**Trypanosoma cruzi TCDM_01508 DUF4139 domain-containing protein [V5DQS5]**

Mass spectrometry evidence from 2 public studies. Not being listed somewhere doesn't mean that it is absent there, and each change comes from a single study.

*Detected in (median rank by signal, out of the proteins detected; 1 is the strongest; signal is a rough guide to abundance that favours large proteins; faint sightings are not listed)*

- cultured cells	no. 1200 of 3400 (2 studies, 730 to 1600)
- cultured cells (Trypanosoma cruzi with Rattus norvegicus)	no. 2000 of 3100 (1 study)

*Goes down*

- amastigotes vs epimastigotes [Trypanosoma cruzi Sylvio X10 amastigotes purified from infected H9-C2 cardiomyocyte cultures vs Trypanosoma cruzi Sylvio X10 epimastigotes from axenic culture]: 1.7× (n=4)
- cell-derived trypomastigotes vs epimastigotes [Trypanosoma cruzi Sylvio X10 cell culture-derived trypomastigotes from infected H9-C2 cardiomyocyte cultures vs Trypanosoma cruzi Sylvio X10 epimastigotes from axenic culture]: 1.9× (n=4)